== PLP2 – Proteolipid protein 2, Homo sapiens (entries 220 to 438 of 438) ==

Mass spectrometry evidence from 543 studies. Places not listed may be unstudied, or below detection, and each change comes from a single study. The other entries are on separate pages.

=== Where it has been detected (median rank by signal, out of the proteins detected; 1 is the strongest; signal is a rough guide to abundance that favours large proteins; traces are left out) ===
AML blasts  no. 2100 of 5800 (2 studies, 2000 to 2300)
mesenchymal stem cells  no. 1600 of 3300 (3 studies, 660 to 5100)
pancreatic neuroendocrine neoplasm  no. 2400 of 7000 (1 study)
LN-229 cells  no. 1500 of 2900 (1 study)
bronchial epithelial cells (Homo sapiens with Severe acute respiratory syndrome coronavirus 2)  no. 2100 of 5400 (1 study)
COR-L24 cells  no. 2600 of 8500 (1 study)
memory T cells  no. 2100 of 5500 (1 study)
Panc 10.05 cells  no. 2100 of 5500 (1 study)
lung adenocarcinoma cells  no. 2400 of 7100 (2 studies, 1400 to 3500)
MEG-01 cells  no. 2500 of 7300 (2 studies, 2200 to 2800)
monocytes  no. 1600 of 2800 (1 study)
BT-474 cells  no. 2700 of 8000 (2 studies, 2300 to 3000)
GAMG cells  no. 2500 of 7000 (2 studies, 1500 to 3500)
differentiated neurons  no. 1700 of 3200 (1 study)
monocytes (Homo sapiens with Zika virus)  no. 1600 of 2800 (1 study)
THP-1 macrophages  no. 2200 of 5200 (4 studies, 650 to 3200)
HD-MB03 cells  no. 2000 of 4300 (2 studies, 1500 to 2500)
interventricular septum  no. 2300 of 5400 (1 study)
A2780 cells  no. 2500 of 6300 (2 studies, 2400 to 2500)
SK-MEL-28 cells  no. 2600 of 7000 (2 studies, 1300 to 3900)
PNT1A cells  no. 2300 of 5300 (1 study)
Jurkat cells  no. 2600 of 6700 (6 studies, 800 to 3800)
1321N1 cells  no. 3300 of 11000 (1 study)
NCI-H929 cells  no. 2900 of 8500 (1 study)
MDA-MB-468 cells  no. 2000 of 4000 (3 studies, 1900 to 2000)
Tig120 fibroblasts  no. 1900 of 3500 (1 study)
RH36 cells  no. 2100 of 4300 (1 study)
SW48 cells  no. 1900 of 3400 (1 study)
pancreatic duct-like organoids  no. 2000 of 3900 (1 study)
TT cells  no. 2900 of 8100 (1 study)
CHLA-266 cells  no. 1700 of 2700 (1 study)
OV81.2 cells  no. 2800 of 7200 (1 study)
paraganglioma  no. 1900 of 3500 (1 study)
adipose tissue mast cells  no. 1800 of 3000 (1 study)
LS180 cells  no. 3500 of 11000 (1 study)
bronchial epithelial cells (Homo sapiens with Severe acute respiratory syndrome-related coronavirus)  no. 2500 of 5400 (1 study)
K029A cells  no. 2700 of 6300 (1 study)
liver  no. 2400 of 4900 (5 studies, 1700 to 4000)
WPMY-1 cells  no. 1900 of 3100 (1 study)
cardiac organoids  no. 2500 of 5200 (2 studies, 2100 to 2900)
stem cell-derived cardiomyocyte aggregates  no. 2200 of 4000 (1 study)
bone marrow plasma cells  no. 2300 of 3900 (1 study)
diffuse intrinsic pontine glioma cells  no. 2300 of 3800 (1 study)
iPSC-derived cardiomyocytes  no. 3000 of 6500 (3 studies, 1500 to 5400)
HSC-6 cells  no. 2100 of 3200 (1 study)
H4 neuroglioma cells  no. 2200 of 3500 (1 study)
C-28/I2 cells  no. 2400 of 3800 (1 study)
T24 cells  no. 2600 of 4400 (4 studies, 790 to 4000)
HK-2 cells (Homo sapiens with Severe acute respiratory syndrome coronavirus 2)  no. 2600 of 4300 (1 study)
peripheral blood AML blasts  no. 2900 of 5500 (1 study)
22Rv1 cells  no. 2800 of 5100 (1 study)
white matter  no. 2400 of 3600 (1 study)
craniopharyngioma  no. 2400 of 3600 (1 study)
colon cancer cells  no. 3100 of 6100 (1 study)
SW480 and SW620 cells  no. 2400 of 3700 (1 study)
AsPC-1 cells  no. 2900 of 5300 (2 studies, 2300 to 3600)
gastric cancer cell lines  no. 3500 of 7500 (1 study)
organotypic epidermis  no. 3400 of 6700 (1 study)
ovarian carcinoma  no. 2800 of 4400 (1 study)
CD34+ bone marrow cells  no. 2800 of 4100 (1 study)
SNU-C5 cells (Homo sapiens with Escherichia coli)  no. 4100 of 9100 (1 study)
HEK293T cells  no. 3800 of 7800 (4 studies, 1800 to 4600)
peripheral blood leukemia cells  no. 3300 of 5600 (2 studies, 2900 to 3700)
N/TERT keratinocytes  no. 3000 of 4700 (1 study)
tumor  no. 3600 of 6200 (1 study)
SNU-C5 cells  no. 4000 of 8000 (1 study)
foreskin fibroblasts  no. 3200 of 4800 (1 study)
JJN-3 cells  no. 4400 of 8400 (1 study)
Hs 578T cells  no. 3700 of 5800 (1 study)
A673 cells  no. 3700 of 5900 (2 studies, 3100 to 4300)
A549 cells (Homo sapiens with Human adenovirus C serotype 5)  no. 3700 of 5600 (1 study)
naive T cells  no. 3600 of 5400 (1 study)
MEL202 R625G-DEG cells  no. 4500 of 7900 (1 study)
A549 cells (Homo sapiens with Simian adenovirus Y25 with Severe acute respiratory syndrome coronavirus 2)  no. 4100 of 6400 (1 study)
1BR3-hTERT cells  no. 4400 of 7400 (1 study)
A549-hACE2 cells  no. 4300 of 6700 (1 study)
A549-hACE2 cells (Homo sapiens with Severe acute respiratory syndrome coronavirus 2)  no. 4400 of 6700 (1 study)
lentoid bodies  no. 5000 of 8700 (1 study)
SW1990 cells  no. 4700 of 7000 (1 study)
SNU-423 cells  no. 4600 of 6600 (1 study)
LNCaP cells  no. 5000 of 7600 (2 studies, 4100 to 5900)
Merkel cell carcinoma xenograft tumor (Homo sapiens with Mus musculus)  no. 6300 of 11000 (1 study)
kidney tubular epithelial cells  no. 6400 of 9200 (1 study)

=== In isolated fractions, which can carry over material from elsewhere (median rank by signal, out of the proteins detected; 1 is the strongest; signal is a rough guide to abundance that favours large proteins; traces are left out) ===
ARPE-19 cells, early endosomes  no. 48 of 2600 (1 study)
ARPE-19 cells, late endosomes  no. 51 of 2400 (1 study)
glioblastoma cells, mitochondria-associated membranes  no. 120 of 7500 (1 study)
AGS cells, extracellular vesicles  no. 80 of 1400 (1 study)
AGS cells, extracellular vesicles (Homo sapiens with Helicobacter pylori)  no. 93 of 1600 (1 study)
PC-3 cells, extracellular vesicles  no. 65 of 670 (1 study)
HT-29 cells, extracellular vesicles  no. 150 of 2300 (1 study)
umbilical vein endothelial cells, mitochondria  no. 190 of 2900 (1 study)
lung, extracellular vesicles  no. 160 of 1800 (1 study)
fibroblasts, mitochondria-enriched membranes  no. 210 of 3100 (1 study)
lung, soluble fraction  no. 190 of 2300 (1 study)
virions (Human betaherpesvirus 5 with Homo sapiens)  no. 200 of 1800 (1 study)
HCT116 cells, extracellular vesicles  no. 200 of 1800 (1 study)
HEK293 cells, mitochondria  no. 340 of 5100 (4 studies, 25 to 770)
ascites, extracellular vesicles  no. 290 of 2900 (1 study)
DOK cells, migrasomes  no. 260 of 2300 (1 study)
PANC-1 cells, extracellular vesicles  no. 280 of 2500 (1 study)
myeloma plasma cells, cell surface  no. 280 of 2000 (1 study)
16HBE14o- cells, microvesicles (Homo sapiens with Mycobacteroides abscessus)  no. 430 of 4500 (1 study)
blood plasma, extracellular vesicles  no. 310 of 2000 (4 studies, 200 to 410)
brain microvascular endothelial cells, extracellular vesicles  no. 280 of 1500 (1 study)
HCT116 cells, membranes  no. 450 of 3800 (1 study)
glioma cells, extracellular vesicles  no. 230 of 980 (1 study)
U2OS cells, mitochondria-enriched membranes  no. 460 of 3900 (1 study)
U2OS cells, mitochondrial membranes  no. 450 of 3600 (1 study)
MDA-MB-231 cells, extracellular vesicles  no. 320 of 1800 (2 studies, 160 to 490)
16HBE14o- cells, microvesicles  no. 470 of 3800 (1 study)
HUVEC, extracellular matrix deposit  no. 310 of 1700 (1 study)
N/TERT keratinocytes, cell surface  no. 410 of 2800 (1 study)
mammary epithelial cells, ribosomes  no. 230 of 880 (1 study)
LoVo cells, extracellular vesicles  no. 380 of 2000 (1 study)
KG-1a cells, SMA-resistant membranes  no. 450 of 2700 (1 study)
Jurkat cells, SMA-resistant membranes  no. 350 of 1500 (1 study)
apoptotic bodies, extracellular vesicles  no. 440 of 2200 (1 study)
brain microvascular endothelial cells, extracellular vesicles (Homo sapiens with Escherichia coli)  no. 340 of 1200 (1 study)
PLB-985 cells, extracellular vesicles (Homo sapiens with Aspergillus fumigatus)  no. 400 of 1500 (1 study)
PLB-985 cells, extracellular vesicles  no. 410 of 1500 (1 study)
ARPE-19 cells, extracellular vesicles  no. 440 of 1700 (1 study)
umbilical vein endothelial cells, mitochondria (Homo sapiens with Acinetobacter baumannii)  no. 550 of 2600 (1 study)
foreskin fibroblasts, cytoplasm  no. 840 of 5900 (1 study)
amniotic fluid, extracellular vesicles  no. 560 of 1900 (1 study)
glomerulus, cellular fraction  no. 620 of 2300 (1 study)
cerebral cortex, microvessels  no. 1100 of 6100 (1 study)
foreskin fibroblasts, nucleus  no. 1300 of 4500 (1 study)

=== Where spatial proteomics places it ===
plasma membrane  U2OS cells, SGBS preadipocytes, THP-1 cells, A549 cells

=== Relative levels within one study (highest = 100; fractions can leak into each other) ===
upper aerodigestive tract cancer cell lines 100, thyroid cancer cells 96, central nervous system cancer cell lines 80, pancreas cancer cell lines 79, down to prostate cancer cell lines 14
hCMEC/D3 cells plasma membrane 100, HBMEC/ciB cells plasma membrane 91, hCMEC/D3 cells crude membranes 52, HBMEC/ciB cells crude membranes 43
MDA-MB-157 cells 100, SUM149PT cells 80, BT-20 cells 77, HCC1143 cells 73, down to CAL-51 cells 53
hepatic stellate cells 100, liver sinusoidal endothelial cells 65, Kupffer cells 46, hepatocytes 7
REH cells cell surface 100, RS4;11 cells cell surface 28, EBV B lymphoblastoid cells cell surface 22
U-937 cells 100, MM1 cells 100, OCI-AML3 cells 43
RPMI-7951 cells 100, SK-MEL-3 cells 29, SK-MEL-1 cells 27, A375 cells 21, down to G-361 cells 17
SU.86.86 cells 100, KYSE-270 cells 95, COR-L24 cells 44, TT cells 37
CAL-33 cells 100, SK-N-AS cells 57, Jurkat cells 14
SNU-387 cells 100, PH5CH hepatocytes 35, HuH-1 cells 34, HLE cells 29, down to SNU-182 cells 16
MM.1S cells extracellular vesicles 100, U266 cells extracellular vesicles 56, H929 cells extracellular vesicles 23
Panc 10.05 cells 100, AsPC-1 cells 41, MIA PaCa-2 cells 25, PANC-1 cells 22, down to HPAC cells 17
SNU-387 cells 100, PH5CH-LTm cells 40, PH5CM-LTb1 cells 38, PH5CH cells 35, down to SNU-182 cells 17
NCI-H1975 cells culture medium 100, NCI-H1437 cells culture medium 44, NCI-H23 cells culture medium 24
GIN8 cells 100, GIN31 cells 91, astrocytes 48, GIN28 cells 26
GIN8 cells membranes 100, GIN31 cells membranes 93, astrocytes membranes 33
SK-OV-3 cells 100, OVSAHO cells 96, CaOV3 cells 93, JHOC-5 cells 62, down to A2780 cells 17
NOMO-1 cells 100, MOLM-16 cells 18
MDA-MB-231 cells 100, MCF10A cells 43, BT-549 cells 33
fractions of MDA-MB-231 cells: motile vesicles 100, large extracellular vesicles 71, blebbisomes 52, small extracellular vesicles 14

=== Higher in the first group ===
human A375 melanoma cells; auranofin vs untreated control: 1.6-fold (n=3)
human A673 Ewing sarcoma cells; 3D culture vs 2D adherent culture, control shGFP cells: 1.5-fold (n=3)
synaptosomes from postmortem human frontal cortex; C9ORF72 frontotemporal dementia vs control: 2.3-fold (n=10)
human HCT-116 colon cancer cells; CB039 (24 h) vs DMSO: 1.8-fold (n=4)
human HCT-116 colon cancer cells; CB093 (24 h) vs DMSO: 2.1-fold (n=4)
human HEK293 cells; MRPS27 knockout vs wild type: 4.8-fold (n=4)
human HEK293 cells; MRPS31 knockout vs wild type: 2.4-fold (n=4)
CD34-positive hematopoietic stem cells from mobilized peripheral blood of healthy donors, expanded in vitro; 14 days on 3D PDMS scaffolds vs day 0: 1.7-fold (n=4)
human HFFF-TERT fibroblasts; MG132 (from 2 h after infection) vs no MG132, in vaccinia virus infection at 12 h: 1.7-fold (n=3)
human induced pluripotent stem cells differentiated into keratinocytes in culture; day 17 of differentiation vs day 0: 13-fold (n=5)
human induced pluripotent stem cells differentiated into keratinocytes in culture; passage 0 vs day 17 of differentiation: 3.6-fold (n=5)
human Ff-I01 iPSCs differentiated into hepatocyte-like cells in 2D culture; day 4 of differentiation vs day 0 iPSCs: 5.7-fold (n=2)
human Ff-I01 iPSCs differentiated into hepatocyte-like cells in 2D culture; day 7 of differentiation vs day 0 iPSCs: 2.9-fold (n=3)
human Ff-I01 iPSCs differentiated into hepatocyte-like cells in 2D culture; day 9 of differentiation vs day 0 iPSCs: 1.9-fold (n=3)
liver tissue from patients with hepatocellular carcinoma; hepatocellular carcinoma tumor vs adjacent non-tumor tissue: 1.7-fold (n=124)
human LNCaP cells; compound T (48 h) vs DMSO: 2.5-fold (n=3)
human MDA-MB-231 breast cancer cells vs human MCF-10A breast epithelial cells; MDA-MB-231 triple-negative breast cancer cells vs non-tumorigenic MCF-10A cells: 2.3-fold (n=9)
human MRC-5 lung fibroblast cells; baicalein vs control, both stimulated with TGF-β1: 6.6-fold (n=3)
human NCI-H660 cells; compound T (48 h) vs DMSO: 2-fold (n=3)
pancreatic cells differentiated in vitro from human embryonic stem cell line HUES8; day 59 duct-like organoids vs day 13 pancreatic progenitors: 7.2-fold (n=3)
in vitro differentiated human SGBS adipocytes; 10 µM TBBPA vs DMSO (4 days): 2-fold (n=4)
in vitro differentiated human SGBS adipocytes; 10 µM TBBPA vs DMSO (8 days): 2.8-fold (n=4)
formalin-fixed paraffin-embedded soft tissue sarcoma tumours from patients; leiomyosarcoma vs undifferentiated pleomorphic sarcoma: 2.7-fold (n=10)
human U1 promonocytic cells latently infected with HIV-1; prostratin vs untreated: 1.4-fold (n=3)
human U1 promonocytic cells latently infected with HIV-1; DON vs untreated: 1.3-fold (n=3)
human U1 promonocytic cells latently infected with HIV-1; DON plus prostratin vs untreated: 1.4-fold (n=3)
tissue-engineered human veins; reconditioning with whole blood vs decellularized: 1.3-fold (n=15)

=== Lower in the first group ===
human 22Rv1 prostate cancer cells vs human RWPE-1 benign prostate epithelial cells; 22Rv1 prostate cancer cells vs benign RWPE-1 cells, both in MEM: quantified only in RWPE-1 MEM (n=3)
human neocortex-derived neuroepithelial stem cell cultures; 30 days of differentiation vs undifferentiated stem cells: 2.5-fold (n=3)
human neocortex-derived neuroepithelial stem cell cultures; 60 days of differentiation vs undifferentiated stem cells: 1.7-fold (n=3)
human neocortex-derived neuroepithelial stem cell cultures; 90 days of differentiation vs undifferentiated stem cells: 2.2-fold (n=3)
human neocortex-derived neuroepithelial stem cell cultures; 120 days of differentiation vs undifferentiated stem cells: 1.8-fold (n=2)
human EW-1 Ewing sarcoma cells with doxycycline-inducible EWSR1-FLI1 shRNA; doxycycline-induced EWSR1-FLI1 knockdown vs untreated: 1.8-fold (n=3)
patient-derived GNS166 glioma stem cells cultured as adherent neural stem cell cultures; 5 µM FRB44 vs untreated: 1.8-fold (n=4)
patient-derived GNS166 glioma stem cells cultured as adherent neural stem cell cultures; 5 µM FRB56 vs untreated: 1.8-fold (n=4)
human HEK-293 cells; ferric ammonium citrate vs vehicle: 1.7-fold (n=3)
human HFFF-TERT fibroblasts, cell-surface glycoprotein enrichment; vaccinia virus infection (18 h) vs mock: 2.5-fold (n=2)
human induced pluripotent stem cells 201B7 vs human dermal fibroblasts HDF1388 in culture; iPSC 201B7 vs parental dermal fibroblasts: 13-fold (n=3)
human LNCaP prostate cancer cells vs human RWPE-1 benign prostate epithelial cells; LNCaP prostate cancer cells vs benign RWPE-1 cells, both in MEM: 62-fold (n=3)
human MHH-ES-1 Ewing sarcoma cells with doxycycline-inducible EWSR1-FLI1 shRNA; doxycycline-induced EWSR1-FLI1 knockdown vs untreated: 2.2-fold (n=3)
formalin-fixed paraffin-embedded pancreas tissue from people; pancreatic ductal adenocarcinoma vs normal: 1.6-fold (n=9)
human ReNcell neural stem cells differentiated into neurons; day 3 vs day 0 of neuronal induction, 2D culture: 1.4-fold (n=2)
human ReNcell neural stem cells differentiated into neurons; day 18 vs day 0 of neuronal induction, 2D culture: 1.4-fold (n=2)
human RPE1 cells arrested in G1 with palbociclib; palbociclib alone (enlarged) vs palbociclib plus Torin1 for 6 days: 1.5-fold (n=3)
human RPE1 cells arrested in G1 with palbociclib; enlarged cells vs contact-inhibited cells, both in palbociclib for 6 days: 1.4-fold (n=3)

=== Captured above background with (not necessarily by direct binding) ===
probe-labelled, click-enriched proteins from human HEK293T cells overexpressing ZDHHC20; ZDHHC20(Y181G) vs wild-type ZDHHC20, both labelled with 18-Bz probe: 14-fold (n=4)
click chemistry streptavidin pull-downs (hydroxylamine eluted) from human HEK293T cells; alk-16 labelling vs DMSO, both hydroxylamine eluted: quantified only in alk-16 (n=3)
anti-GFP pull-downs from human MCF-7 cells overexpressing GFP-tagged proteins vs anti-GFP pull-downs from human MCF-7 cells overexpressing GFP; GFP-TSPN6 pull-down vs GFP alone: quantified only in GFP-TSPN6 (n=4)
probe-labelled, click-enriched proteins from human PANC-1 cells overexpressing ZDHHC20; ZDHHC20(Y181G) vs wild-type ZDHHC20, both labelled with 18-Bz probe: 4.1-fold (n=4)
NeutrAvidin pull-downs from polarized human T84 cell monolayers on transwell inserts; basolateral biotinylated pull-down vs non-biotinylated background: 2.6-fold (n=4)

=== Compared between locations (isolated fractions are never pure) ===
extracellular vesicles isolated by density gradient from postmortem brain tissue of individuals with Alzheimer's disease; density fraction 4 (endo-lysosomal-enriched EVs) vs fraction 1 (plasma membrane-enriched EVs): 2.1-fold higher (n=8)
Homo sapiens CD4+ T cells; membrane/organelle fraction vs cytosol, resting cells: 2-fold higher (n=3)
cortical brain tissue of healthy adult humans; isolated cerebral vessels vs bulk cortical tissue: quantified only in Isolated vessels (n=4)
Homo sapiens; cultured fibroblasts vs cultured keratinocytes: 7.7-fold lower (n=5)
laser-capture microdissected formalin-fixed lung tissue from humans; epithelium overlying fibroblastic foci vs IPF alveoli: 1.5-fold lower (n=11)
laser-capture microdissected formalin-fixed lung tissue from humans; fibroblastic foci vs IPF alveoli: 1.8-fold lower (n=12)
Homo sapiens HBMEC/ciB cells; plasma membrane vs crude membrane in HBMEC/ciB cells: 2-fold higher (n=3)
Homo sapiens hCMEC/D3 cells; plasma membrane vs crude membrane in hCMEC/D3 cells: 1.8-fold higher (n=3)
Homo sapiens; hepatic stellate cells vs hepatocytes: 14-fold higher (n=3)
Homo sapiens; KURAMOCHI vs OVSAHO cells: 3.1-fold lower (n=6)
Homo sapiens; KURAMOCHI vs CAOV3 cells: 2.8-fold lower (n=6)
Homo sapiens; liver sinusoidal endothelial cells vs hepatocytes: 8.8-fold higher (n=3)
Homo sapiens; low-density vs normal-density neutrophils, both after surgery: 3.2-fold lower (n=4)
Homo sapiens; MCF-7 vs HEK293 cells: 1.6-fold lower (n=3)
extracellular vesicles from human MDA-MB-231 breast cancer cells; MoVes vs small EVs: 6.2-fold higher (n=3)
Homo sapiens; SCC-25 cells vs HSC-6 cells: 2.6-fold higher (n=3)
human SW480 colorectal cancer cells; small extracellular vesicles vs cell lysate: quantified only in SW480 sEV (n=3)
human SW480 colorectal cancer cells; small membrane-bound remnants vs cell lysate: quantified only in SW480 sMB-R (n=3)
human SW620 colorectal cancer cells; small extracellular vesicles vs cell lysate: quantified only in SW620 sEV (n=3)
human SW620 colorectal cancer cells; large extracellular vesicles vs cell lysate: quantified only in SW620 lEV (n=3)
human SW620 colorectal cancer cells; small membrane-bound remnants vs cell lysate: quantified only in SW620 sMB-R (n=3)